LOC100279368 Late embryogenesis abundant (LEA) hydroxyproline-rich glycoprotein family, Zea mays

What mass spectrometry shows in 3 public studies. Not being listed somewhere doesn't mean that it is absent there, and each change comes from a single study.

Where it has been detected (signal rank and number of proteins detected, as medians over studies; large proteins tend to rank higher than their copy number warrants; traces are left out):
root	no. 3000 of 5200 (1 study)

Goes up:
roots of popcorn inbred line P2 (high nitrogen use efficiency) at V6 stage; low nitrogen (10% N) vs high nitrogen (100% N): 4.3x (n=3)
roots of popcorn inbred line L80 (low nitrogen use efficiency) at V6 stage; low nitrogen (10% N) vs high nitrogen (100% N): 4.9x (n=3)

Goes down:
leaves of popcorn maize seedlings of the osmotic-tolerant inbred line 1824-2; PEG osmotic stress vs control in tolerant line: 3.3x (n=3)
leaves of popcorn maize seedlings of the osmotic-sensitive inbred line 1877-3; PEG osmotic stress vs control in sensitive line: quantified only in Sensitive control (n=3)